Streptomyces coelicolor SCO6010 – Probable ABC-transport system ATP binding protein

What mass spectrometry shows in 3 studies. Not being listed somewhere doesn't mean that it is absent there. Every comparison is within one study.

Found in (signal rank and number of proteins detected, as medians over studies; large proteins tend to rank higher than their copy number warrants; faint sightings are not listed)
cultured cells — no. 700 of 1800 (2 studies, 330 to 1100)

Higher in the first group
Streptomyces coelicolor colonies grown on SFM agar; strain 2H1A vs wild type: 1.6× (n=3)
Streptomyces coelicolor colonies grown on SFM agar; strain 2H1I vs wild type: 2.8× (n=3)
Streptomyces coelicolor colonies grown on SFM agar; strain 8H1B vs wild type: 1.8× (n=3)
Streptomyces coelicolor colonies grown on SFM agar; strain 9H1A vs wild type: 2.5× (n=3)
Streptomyces coelicolor colonies grown on SFM agar; strain 9H1B vs wild type: 1.9× (n=3)